**Protein content of Leishmania mexicana promastigotes after DMSO vehicle treatment [1-248 of 496]**

Leishmania mexicana is a trypanosomatid parasite that causes cutaneous leishmaniasis. Its promastigote stage lives in the sand fly gut and is grown in culture. Here, mid-log promastigotes grown in HOMEM medium with fetal bovine serum were exposed to the solvent DMSO for 12 hours and lysed whole in urea buffer. They served as the vehicle controls for treatment with tanespimycin, an inhibitor of the Hsp90 chaperone.

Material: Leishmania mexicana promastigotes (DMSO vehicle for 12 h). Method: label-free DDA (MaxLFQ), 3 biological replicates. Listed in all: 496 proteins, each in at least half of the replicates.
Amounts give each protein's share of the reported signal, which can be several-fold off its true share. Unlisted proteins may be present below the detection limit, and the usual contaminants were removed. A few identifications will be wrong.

| rank | gene | name | abundance (%) | seen in |
| --- | --- | --- | --- | --- |
| 1 | LMXM_13_0280 | Tubulin alpha chain | 4.4 | 3/3 |
| 2 | LMXM_28_2770 | Putative heat-shock protein hsp70 | 4.2 | 3/3 |
| 3 | LMXM_08_1230 | Tubulin beta chain | 3.9 | 3/3 |
| 4 | LMXM_17_0080 | Elongation factor 1-alpha | 3.9 | 3/3 |
| 5 | GAPG | Glyceraldehyde-3-phosphate dehydrogenase, glycosomal | 2.5 | 3/3 |
| 6 | LMXM_36_0180 | Elongation factor 2 | 2.1 | 3/3 |
| 7 | PFR-2C | Paraflagellar rod protein 2C | 1.9 | 3/3 |
| 8 | PFR1D | Paraflagellar rod protein 1D | 1.8 | 3/3 |
| 9 | LMXM_36_2030 | Chaperonin HSP60, mitochondrial | 1.5 | 3/3 |
| 10 | LMXM_36_1260 | Fructose-bisphosphate aldolase | 1.5 | 3/3 |
| 11 | LMXM_15_1160 | Tryparedoxin peroxidase | 1.4 | 3/3 |
| 12 | HSP83 | Heat shock protein 83 | 1.3 | 3/3 |
| 13 | LMXM_31_2950 | Nucleoside diphosphate kinase | 1.2 | 3/3 |
| 14 | LMXM_05_0380 | Putative microtubule-associated protein | 1.2 | 3/3 |
| 15 | LMXM_23_0200 | Putative endoribonuclease L-PSP (Pb5) | 1 | 3/3 |
| 16 | LMXM_09_1340 | Histone H2B | 1 | 3/3 |
| 17 | LMXM_15_1010 | NAD-specific glutamate dehydrogenase | 0.97 | 3/3 |
| 18 | LMXM_29_2490 | Putative heat shock 70-related protein 1, mitochondrial | 0.95 | 3/3 |
| 19 | LMXM_05_0500 | Putative ATPase alpha subunit | 0.87 | 3/3 |
| 20 | LMXM_14_1160 | Enolase | 0.84 | 3/3 |
| 21 | LMXM_26_0620 | Putative 10 kDa heat shock protein | 0.81 | 3/3 |
| 22 | LMXM_34_4470 | CS domain-containing protein | 0.73 | 3/3 |
| 23 | CALA2 | Calmodulin-like protein | 0.72 | 3/3 |
| 24 | LMXM_19_0200 | Putative ADP,ATP carrier protein 1, mitochondrial | 0.7 | 3/3 |
| 25 | LMXM_34_3230 | Putative cystathione gamma lyase | 0.67 | 3/3 |
| 26 | LMXM_27_1810 | Glycosomal phosphoenolpyruvate carboxykinase,putative | 0.62 | 3/3 |
| 27 | LMXM_25_0910 | Peptidyl-prolyl cis-trans isomerase | 0.61 | 3/3 |
| 28 | LMXM_32_2440 | Uncharacterized protein | 0.6 | 3/3 |
| 29 | LMXM_25_2010 | HpcH/HpaI aldolase/citrate lyase domain-containing protein | 0.59 | 3/3 |
| 30 | Q9GU60 | Kinetoplast membrane protein 11 | 0.58 | 3/3 |
| 31 | LMXM_15_0010 | Histone H4 | 0.51 | 3/3 |
| 32 | LMXM_25_1770 | Putative 3-oxo-5-alpha-steroid 4-dehydrogenase | 0.5 | 3/3 |
| 33 | TKT | Transketolase | 0.49 | 3/3 |
| 34 | LMXM_14_0850 | Putative calpain-like cysteine peptidase (Putative cysteine peptidase, clan ca, family c2) | 0.49 | 3/3 |
| 35 | LMXM_25_0500 | RNA-binding protein, putative, UPB2 | 0.49 | 3/3 |
| 36 | LMXM_31_3010 | Uncharacterized protein | 0.48 | 3/3 |
| 37 | LMXM_33_2580 | DNA/RNA-binding protein Alba-like domain-containing protein | 0.48 | 3/3 |
| 38 | LMXM_25_1180 | ATP synthase subunit beta | 0.48 | 3/3 |
| 39 | LMXM_21_0250 | Phosphotransferase | 0.46 | 3/3 |
| 40 | LMXM_09_0970 | Elongation factor-1 gamma | 0.46 | 3/3 |
| 41 | LMXM_23_1020 | Uncharacterized protein | 0.44 | 3/3 |
| 42 | LMXM_33_1520 | P25-alpha | 0.44 | 3/3 |
| 43 | E9AKA4 | Actin | 0.43 | 3/3 |
| 44 | LMXM_23_0040 | Peroxidoxin (Tryparedoxin peroxidase) | 0.43 | 3/3 |
| 45 | LMXM_18_0510 | Aconitate hydratase | 0.42 | 3/3 |
| 46 | LMXM_28_1200 | Putative glucose-regulated protein 78 | 0.41 | 3/3 |
| 47 | LMXM_15_0275 | Ribonucleoprotein p18, mitochondrial,putative | 0.41 | 3/3 |
| 48 | LMXM_02_0550 | Uncharacterized protein | 0.4 | 3/3 |
| 49 | LMXM_36_3910 | Adenosylhomocysteinase | 0.37 | 3/3 |
| 50 | LMXM_36_2950 | Succinate--CoA ligase | 0.36 | 3/3 |
| 51 | LMXM_10_0290 | Isocitrate dehydrogenase | 0.35 | 3/3 |
| 52 | LMXM_22_0730 | Uncharacterized protein | 0.35 | 3/3 |
| 53 | LMXM_33_2820 | Regulatory subunit of protein kinase a-like protein | 0.35 | 3/3 |
| 54 | LMXM_34_4130 | Polyadenylate-binding protein | 0.35 | 3/3 |
| 55 | LMXM_31_0400 | Putative ATP-dependent RNA helicase | 0.34 | 3/3 |
| 56 | LMXM_34_3340 | 6-phosphogluconate dehydrogenase, decarboxylating | 0.34 | 3/3 |
| 57 | LMXM_04_0050 | Uncharacterized protein | 0.33 | 3/3 |
| 58 | LMXM_31_1820 | Superoxide dismutase | 0.32 | 3/3 |
| 59 | LMXM_36_5850 | Flagellum targeting protein kharon1 | 0.32 | 3/3 |
| 60 | LMXM_16_0760 | Transaldolase | 0.31 | 3/3 |
| 61 | LMXM_36_6940 | Protein disulfide-isomerase | 0.31 | 3/3 |
| 62 | LMXM_11_0100 | Putative seryl-tRNA synthetase | 0.31 | 3/3 |
| 63 | LMXM_23_1220 | T-complex protein 1 subunit gamma | 0.31 | 3/3 |
| 64 | LmxM_30_0440_1 | Calpain catalytic domain-containing protein | 0.3 | 3/3 |
| 65 | LMXM_25_0750 | PPM-type phosphatase domain-containing protein | 0.3 | 3/3 |
| 66 | LMXM_28_2910 | Glutamate dehydrogenase | 0.3 | 3/3 |
| 67 | LMXM_34_0020 | Pyruvate kinase | 0.29 | 3/3 |
| 68 | LMXM_32_0610 | Paraflagellar rod component | 0.28 | 3/3 |
| 69 | LMXM_33_0820 | Elongation factor 1-beta | 0.28 | 3/3 |
| 70 | LMXM_25_2140 | Succinate--CoA ligase | 0.28 | 3/3 |
| 71 | LMXM_14_0190 | Uncharacterized protein | 0.27 | 3/3 |
| 72 | LMXM_08_1100 | Uncharacterized protein | 0.27 | 3/3 |
| 73 | LMXM_26_1960 | Flagellar attachment zone protein 1 conserved domain-containing protein | 0.27 | 3/3 |
| 74 | ARG | Arginase | 0.27 | 3/3 |
| 75 | LMXM_30_1050 | Uncharacterized protein | 0.27 | 3/3 |
| 76 | LMXM_36_3210 | 14-3-3 protein-like protein | 0.26 | 3/3 |
| 77 | LMXM_24_0761 | Malic enzyme | 0.26 | 3/3 |
| 78 | LMXM_01_0770 | Probable eukaryotic initiation factor 4A | 0.26 | 3/3 |
| 79 | LMXM_22_1460 | I/6 autoantigen-like protein | 0.26 | 3/3 |
| 80 | LMXM_30_0010 | Putative 5-methyltetrahydropteroyltriglutamate--homocyst ei nemethyltransferase | 0.26 | 3/3 |
| 81 | LMXM_30_1220 | Putative vacuolar-type proton translocating pyrophosphatase 1 | 0.26 | 3/3 |
| 82 | LMXM_13_0450 | DNA/RNA-binding protein Alba-like domain-containing protein | 0.26 | 3/3 |
| 83 | LMXM_36_0070 | Stress-inducible protein STI1 homolog | 0.25 | 3/3 |
| 84 | LMXM_21_1780 | 40S ribosomal protein S6 | 0.25 | 3/3 |
| 85 | LMXM_08_29_0510 | Cofilin-like protein | 0.24 | 3/3 |
| 86 | LMXM_23_1040 | Hydrophilic acylated surface protein a | 0.24 | 3/3 |
| 87 | LMXM_34_1380 | Mitochondrial processing peptidase, beta subunit,putative,metallo-peptidase, Clan ME, Family M16 | 0.24 | 3/3 |
| 88 | LMXM_34_2350 | Putative aminopeptidase P | 0.24 | 3/3 |
| 89 | LMXM_13_1230 | 40S ribosomal protein S4 | 0.24 | 3/3 |
| 90 | LMXM_34_4430 | Putative mitochondrial phosphate transporter | 0.24 | 3/3 |
| 91 | LMXM_19_1160 | Uncharacterized protein | 0.24 | 3/3 |
| 92 | LMXM_28_2420 | Dihydrolipoamide acetyltransferase component of pyruvate dehydrogenase complex | 0.23 | 3/3 |
| 93 | LMXM_24_0770 | Putative malic enzyme | 0.23 | 3/3 |
| 94 | LMXM_18_1520 | Plasma membrane ATPase | 0.23 | 3/3 |
| 95 | LMXM_29_0880 | Putative adenosine kinase | 0.22 | 3/3 |
| 96 | LMXM_05_0960 | Dipeptidyl peptidase 3 | 0.22 | 3/3 |
| 97 | LMXM_23_0690 | 3-ketoacyl-CoA thiolase-like protein | 0.21 | 3/3 |
| 98 | LMXM_06_0120 | Peptidyl-prolyl cis-trans isomerase | 0.21 | 2/3 |
| 99 | PGKB | Phosphoglycerate kinase, cytosolic | 0.21 | 3/3 |
| 100 | LMXM_21_1555 | Letm1 RBD domain-containing protein | 0.2 | 3/3 |
| 101 | LMXM_27_1300 | ATP-dependent RNA helicase | 0.2 | 3/3 |
| 102 | LMXM_31_0020 | Nuclear segregation protein | 0.2 | 3/3 |
| 103 | LMXM_21_1090 | T-complex protein 1 subunit delta | 0.2 | 3/3 |
| 104 | LMXM_34_1180 | Putative NADH-dependent fumarate reductase | 0.19 | 3/3 |
| 105 | LMXM_20_1180 | Calpain-like cysteine peptidase | 0.19 | 3/3 |
| 106 | LMXM_26_1240 | Heat shock protein 70-related protein | 0.19 | 3/3 |
| 107 | LMXM_33_0140 | Malate dehydrogenase | 0.19 | 3/3 |
| 108 | LMXM_25_1120 | Aldehyde dehydrogenase, mitochondrial | 0.18 | 3/3 |
| 109 | LmxM_24_1500a_1 | WGS CADB00000000 data, contig 43 | 0.18 | 2/3 |
| 110 | LMXM_32_2540 | Putative carboxypeptidase | 0.18 | 3/3 |
| 111 | LMXM_24_2110 | Hydroxymethylglutaryl-coenzyme A synthase N-terminal domain-containing protein | 0.18 | 3/3 |
| 112 | LMXM_24_1980 | STOP axonemal protein | 0.18 | 3/3 |
| 113 | LMXM_18_0670 | Citrate synthase | 0.18 | 3/3 |
| 114 | LMXM_29_0460 | Putative aspartyl-tRNA synthetase | 0.17 | 3/3 |
| 115 | exgmp | GDP-mannose pyrophosphorylase | 0.17 | 3/3 |
| 116 | LMXM_28_0960 | 40S ribosomal protein S14 | 0.17 | 3/3 |
| 117 | LMXM_36_6650 | 2,3-bisphosphoglycerate-independent phosphoglycerate mutase | 0.17 | 3/3 |
| 118 | LMXM_02_0460 | Voltage-dependent anion-selective channel | 0.17 | 3/3 |
| 119 | LMXM_14_0240 | HIT domain-containing protein | 0.17 | 3/3 |
| 120 | LMXM_34_1410 | Putative threonyl-tRNA synthetase | 0.17 | 3/3 |
| 121 | pfk | ATP-dependent 6-phosphofructokinase | 0.16 | 3/3 |
| 122 | LMXM_18_1370 | Putative heat shock protein | 0.16 | 3/3 |
| 123 | LMXM_08_29_0760 | Putative lipophosphoglycan biosynthetic protein | 0.16 | 3/3 |
| 124 | LMXM_07_1000 | RNA binding protein-like protein | 0.16 | 3/3 |
| 125 | LMXM_26_0140 | Adenine phosphoribosyltransferase | 0.16 | 3/3 |
| 126 | LMXM_36_2660 | Dihydrolipoamide acetyltransferase component of pyruvate dehydrogenase complex | 0.16 | 3/3 |
| 127 | LMXM_34_4720 | Glycine cleavage system H protein | 0.16 | 3/3 |
| 128 | LmxM_34_0400a_1 | 40S ribosomal protein S3a | 0.16 | 3/3 |
| 129 | LMXM_20_1280 | Putative calpain-like cysteine peptidase | 0.16 | 3/3 |
| 130 | LMXM_27_1220 | Uncharacterized protein | 0.16 | 3/3 |
| 131 | LMXM_36_3840 | Putative glycyl tRNA synthetase | 0.15 | 3/3 |
| 132 | LMXM_36_0930 | Putative 40S ribosomal protein S18 | 0.15 | 3/3 |
| 133 | LMXM_21_1770 | Putative ATP synthase F1 subunit gamma protein | 0.15 | 3/3 |
| 134 | LMXM_19_0160 | Putative aminopeptidase | 0.15 | 3/3 |
| 135 | LMXM_08_1110 | Stress-induced protein sti1 | 0.14 | 3/3 |
| 136 | LMXM_31_3270 | Putative chaperonin alpha subunit | 0.14 | 3/3 |
| 137 | LMXM_33_3670 | Vacuolar ATP synthase catalytic subunit A,putative | 0.14 | 3/3 |
| 138 | LMXM_31_1260 | CRAL-TRIO domain-containing protein | 0.14 | 3/3 |
| 139 | LMXM_03_0200 | Delta-1-pyrroline-5-carboxylate dehydrogenase,putative | 0.14 | 3/3 |
| 140 | LMXM_12_0670 | Cytochrome c oxidase subunit IV | 0.14 | 3/3 |
| 141 | LMXM_36_4910 | Trichohyalin-plectin-homology domain-containing protein | 0.14 | 3/3 |
| 142 | LMXM_18_1380 | Putative pyruvate dehydrogenase E1 component alpha subunit | 0.14 | 3/3 |
| 143 | LMXM_36_1370 | Transitional endoplasmic reticulum ATPase,putative | 0.14 | 3/3 |
| 144 | LMXM_34_2200 | Putative RNA-binding protein | 0.14 | 3/3 |
| 145 | LMXM_17_0870 | META domain containing protein | 0.13 | 3/3 |
| 146 | LMXM_08_29_0120 | Proteasome regulatory non-ATPase subunit,putative | 0.13 | 3/3 |
| 147 | LMXM_22_1540 | Alanine--tRNA ligase | 0.13 | 3/3 |
| 148 | LMXM_31_0450 | Small ribosomal subunit protein uS5 | 0.13 | 3/3 |
| 149 | LMXM_14_1440 | C2 domain-containing protein | 0.13 | 3/3 |
| 150 | LMXM_27_0760 | Putative small GTP-binding protein Rab1 | 0.13 | 3/3 |
| 151 | LMXM_14_0660 | Elongation of fatty acids protein | 0.13 | 3/3 |
| 152 | LMXM_08_29_2200 | Putative GTP-binding protein | 0.13 | 3/3 |
| 153 | LMXM_29_3730 | Putative 60S acidic ribosomal protein P2 | 0.13 | 3/3 |
| 154 | LMXM_06_0370 | Glutamine synthetase | 0.13 | 3/3 |
| 155 | LMXM_18_0990 | UTP--glucose-1-phosphate uridylyltransferase | 0.13 | 3/3 |
| 156 | gp63-C1 | Leishmanolysin C1 | 0.13 | 3/3 |
| 157 | LMXM_20_1400 | Putative axoneme central apparatus protein | 0.13 | 3/3 |
| 158 | LMXM_14_1320 | Serine hydroxymethyltransferase | 0.13 | 3/3 |
| 159 | LMXM_36_2020 | Chaperonin HSP60, mitochondrial | 0.12 | 3/3 |
| 160 | LMXM_30_2020 | Succinyl-diaminopimelate desuccinylase-like protein | 0.12 | 3/3 |
| 161 | LMXM_25_1710 | Pyruvate dehydrogenase E1 component subunit beta | 0.12 | 3/3 |
| 162 | LMXM_13_1660 | Putative chaperonin TCP20 | 0.12 | 3/3 |
| 163 | LMXM_11_1000 | Pyruvate, phosphate dikinase | 0.12 | 3/3 |
| 164 | LMXM_21_1250 | Putative adenylate kinase | 0.12 | 3/3 |
| 165 | LMXM_09_1010 | Uncharacterized protein | 0.12 | 3/3 |
| 166 | LMXM_15_0200 | Putative 60S ribosomal protein L13a | 0.12 | 3/3 |
| 167 | LMXM_36_5100 | Uncharacterized protein | 0.12 | 3/3 |
| 168 | LMXM_05_0350 | Trypanothione reductase | 0.12 | 3/3 |
| 169 | LMXM_27_2400 | Putative heat shock protein DNAJ | 0.12 | 3/3 |
| 170 | LMXM_07_0870 | Splicing factor ptsr1-like protein | 0.12 | 3/3 |
| 171 | LMXM_08_29_2860 | 40S ribosomal protein S19-like protein | 0.12 | 3/3 |
| 172 | LMXM_08_29_0320 | STI1 domain-containing protein | 0.12 | 3/3 |
| 173 | LMXM_11_0630 | Putative aminopeptidase (Metallo-peptidase, clan mf, family m17) | 0.12 | 3/3 |
| 174 | LMXM_34_0370 | Putative ATP-dependent DEAD-box RNA helicase | 0.11 | 3/3 |
| 175 | LMXM_36_2360 | Putative tyrosine aminotransferase | 0.11 | 3/3 |
| 176 | LMXM_34_3700 | Putative Gim5A protein (Glycosomal membrane protein) | 0.11 | 3/3 |
| 177 | LMXM_12_0030 | Proteasome subunit beta | 0.11 | 3/3 |
| 178 | LMXM_22_0770 | Putative NADH-cytochrome b5 reductase | 0.11 | 3/3 |
| 179 | LMXM_28_1570 | Putative hydrolase, alpha/beta fold family | 0.11 | 3/3 |
| 180 | LMXM_23_0080 | Uncharacterized protein | 0.11 | 3/3 |
| 181 | LMXM_32_1035 | OCRE domain-containing protein | 0.11 | 3/3 |
| 182 | LMXM_28_1140 | Putative electron-transfer-flavoprotein, alpha polypeptide | 0.11 | 3/3 |
| 183 | LMXM_23_1410 | Succinate dehydogenase/fumarate reductase N-terminal domain-containing protein | 0.11 | 3/3 |
| 184 | LMXM_14_0310 | Proteasome subunit alpha type | 0.11 | 2/3 |
| 185 | LMXM_21_1700 | Proteasome subunit alpha type | 0.11 | 3/3 |
| 186 | LMXM_31_0950 | Uncharacterized protein | 0.11 | 3/3 |
| 187 | LMXM_24_0850 | Triosephosphate isomerase | 0.1 | 3/3 |
| 188 | LMXM_19_0020 | Uncharacterized protein | 0.1 | 2/3 |
| 189 | LMXM_29_3680 | Uncharacterized protein | 0.1 | 3/3 |
| 190 | LMXM_08_29_0251 | Fe2OG dioxygenase domain-containing protein | 0.1 | 3/3 |
| 191 | LMXM_31_0350 | Uncharacterized protein | 0.1 | 3/3 |
| 192 | LMXM_19_0190 | HTH cro/C1-type domain-containing protein | 0.1 | 3/3 |
| 193 | LMXM_16_0550 | Putative orotidine-5-phosphate decarboxylase/orotate phosphoribosyltransferase (Putative ompdcase-oprtase) | 0.1 | 3/3 |
| 194 | LMXM_08_29_2630 | SAM domain-containing protein | 0.1 | 2/3 |
| 195 | LMXM_36_5120 | 40S ribosomal protein SA | 0.1 | 3/3 |
| 196 | LMXM_27_1260 | Putative T-complex protein 1, beta subunit | 0.099 | 3/3 |
| 197 | LMXM_22_0300 | Uncharacterized protein | 0.097 | 3/3 |
| 198 | LMXM_01_0410 | 40S ribosomal protein S7 | 0.096 | 3/3 |
| 199 | LMXM_34_1030 | DUF985 domain-containing protein | 0.095 | 3/3 |
| 200 | LMXM_06_0570 | Putative 60S ribosomal protein L23a | 0.095 | 3/3 |
| 201 | LMXM_27_0190 | Proteasome endopeptidase complex | 0.095 | 3/3 |
| 202 | LMXM_31_2260 | CS domain-containing protein | 0.094 | 3/3 |
| 203 | LMXM_13_1650 | Putative dynein heavy chain | 0.094 | 3/3 |
| 204 | LMXM_36_5910 | Acireductone synthase | 0.094 | 3/3 |
| 205 | LMXM_23_0360 | Putative NADP-dependent alcohol dehydrogenase | 0.093 | 2/3 |
| 206 | LMXM_30_2600 | Putative calreticulin | 0.093 | 3/3 |
| 207 | LMXM_26_1570 | Putative thimet oligopeptidase (Metallo-peptidase, clan ma(E), family m3) | 0.093 | 3/3 |
| 208 | LMXM_33_2340 | Putative asparaginyl-tRNA synthetase | 0.092 | 2/3 |
| 209 | LMXM_21_0845 | Hypoxanthine phosphoribosyltransferase | 0.09 | 3/3 |
| 210 | LMXM_33_0010 | Uncharacterized protein | 0.09 | 3/3 |
| 211 | LMXM_17_0010 | Uncharacterized protein | 0.089 | 3/3 |
| 212 | LMXM_29_2740 | Conserved TPR domain protein | 0.089 | 3/3 |
| 213 | LMXM_33_0690 | Flagellar attachment zone protein | 0.089 | 3/3 |
| 214 | LMXM_06_0410 | Putative 60S ribosomal protein L19 | 0.088 | 3/3 |
| 215 | LMXM_36_1630 | Clathrin heavy chain | 0.088 | 2/3 |
| 216 | LMXM_24_1630 | Succinate dehydrogenase [ubiquinone] flavoprotein subunit, mitochondrial | 0.086 | 3/3 |
| 217 | LMXM_28_2310 | Eukaryotic translation initiation factor 3 subunit E | 0.086 | 3/3 |
| 218 | LMXM_01_0520 | Putative long-chain-fatty-acid-CoA ligase | 0.086 | 3/3 |
| 219 | LMXM_21_0540 | Putative la RNA binding protein | 0.086 | 3/3 |
| 220 | LMXM_34_3720 | Uncharacterized protein | 0.085 | 3/3 |
| 221 | LMXM_15_0040 | Lysine decarboxylase-like protein | 0.085 | 3/3 |
| 222 | LMXM_30_1750 | Nucleosome assembly protein-like protein | 0.084 | 3/3 |
| 223 | LMXM_36_0980 | Putative 40S ribosomal protein S10 | 0.083 | 3/3 |
| 224 | LMXM_25_0540 | Scd6-like Sm domain-containing protein | 0.082 | 2/3 |
| 225 | LMXM_22_0180 | Uncharacterized protein | 0.082 | 3/3 |
| 226 | LMXM_08_29_2160 | Rab GDP dissociation inhibitor | 0.081 | 3/3 |
| 227 | LMXM_36_4230 | Paraflagellar rod component | 0.081 | 3/3 |
| 228 | LMXM_22_1410 | Putative centrin (Ca2+-binding ef-hand protein) | 0.081 | 3/3 |
| 229 | LMXM_21_0800 | CCR4-NOT transcription complex subunit 1 | 0.08 | 2/3 |
| 230 | LMXM_08_29_2460 | Putative 60S ribosomal protein L13 | 0.08 | 3/3 |
| 231 | LMXM_33_0440 | Ribosomal protein S25 | 0.079 | 3/3 |
| 232 | LMXM_32_0240 | Thiol-dependent reductase 1 | 0.078 | 3/3 |
| 233 | LMXM_21_0430 | NTF2 domain-containing protein | 0.078 | 2/3 |
| 234 | LMXM_16_0230 | Protein tyrosine phosphatase-like protein | 0.076 | 3/3 |
| 235 | LMXM_17_0780 | ACB domain-containing protein | 0.076 | 3/3 |
| 236 | LMXM_08_29_2830 | RRM domain-containing protein | 0.076 | 2/3 |
| 237 | LMXM_05_0100 | Serine/threonine-protein phosphatase | 0.074 | 3/3 |
| 238 | LMXM_12_0630 | Putative alanine aminotransferase | 0.074 | 3/3 |
| 239 | LMXM_21_0850 | Xanthine phosphoribosyltransferase | 0.073 | 2/3 |
| 240 | LMXM_12_1130 | NADH:flavin oxidoreductase/NADH oxidase,putative | 0.073 | 3/3 |
| 241 | LMXM_30_0080 | C3H1-type domain-containing protein | 0.072 | 3/3 |
| 242 | LMXM_02_0740 | Putative peptidyl dipeptidase | 0.072 | 2/3 |
| 243 | LMXM_31_2710 | Putative ribosomal protein L27 | 0.072 | 2/3 |
| 244 | LMXM_27_1640 | BRO1 domain-containing protein | 0.07 | 3/3 |
| 245 | LMXM_18_0280 | Uncharacterized protein | 0.069 | 3/3 |
| 246 | LMXM_19_0710 | Glycosomal malate dehydrogenase | 0.069 | 2/3 |
| 247 | LMXM_15_1240 | Putative nucleoside transporter 1 | 0.067 | 3/3 |
| 248 | LMXM_31_1910 | Uncharacterized protein | 0.066 | 3/3 |

Alpha tubulin and HSP70 lead the list, with beta tubulin and elongation factor 1-alpha close behind. The paraflagellar rod proteins PFR-2C and PFR1D also rank highly, reflecting the microtubule-rich cytoskeleton and long flagellum of the promastigote. Other chaperones (HSP83, mitochondrial HSP60), translation elongation factors and glycosomal glycolytic enzymes such as glycosomal GAPDH are also prominent. Tryparedoxin peroxidase ranks highly, consistent with the trypanothione-based antioxidant system of trypanosomatids.